Title: DYNC1H1 (Dynein cytoplasmic 1 heavy chain 1), Equus caballus [A0A9L0TRH1]

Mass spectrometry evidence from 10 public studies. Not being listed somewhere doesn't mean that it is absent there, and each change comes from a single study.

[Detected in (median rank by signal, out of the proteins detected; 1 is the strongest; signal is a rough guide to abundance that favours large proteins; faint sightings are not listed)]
* myofibroblasts [#19 of 3200 (1 study)]
* right ventricle [#93 of 4600 (1 study)]
* uterine fluid [#53 of 360 (1 study)]
* dental pulp [#120 of 880 (1 study)]
* synovial fluid [#240 of 670 (1 study)]
* deep digital flexor tendon [#680 of 3900 (1 study)]
* yolk sac fluid [#310 of 660 (1 study)]
* left ventricle [#740 of 3600 (2 studies, 76 to 1400)]
* right atrium [#810 of 3900 (2 studies, 57 to 1600)]
* left atrium [#730 of 3100 (3 studies, 100 to 1300)]
* superficial digital flexor tendon [#1100 of 4600 (1 study)]
* common digital extensor tendon [#1000 of 3800 (1 study)]
* endometrium [#940 of 2000 (1 study)]
* articular cartilage [#1500 of 3000 (1 study)]

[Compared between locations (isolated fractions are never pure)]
* Equus caballus | deep digital flexor tendon vs common digital extensor tendon | 1.6-fold higher (n=19)